SusC homolog (BT_4081), Bacteroides thetaiotaomicron

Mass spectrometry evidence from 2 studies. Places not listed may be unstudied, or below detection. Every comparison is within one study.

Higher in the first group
- glucose-6-phosphate dehydrogenase (BT1221) deletion vs wild type [outer membrane vesicles from cultures of Bacteroides thetaiotaomicron VPI-5482]: 1.6-fold (n=5)
- rokA (glucokinase) deletion vs wild type [whole cells of Bacteroides thetaiotaomicron VPI-5482]: 3.9-fold (n=5)
- rokA deletion in ppGpp0 background vs ppGpp0 alone [whole cells of Bacteroides thetaiotaomicron VPI-5482]: 5.2-fold (n=6)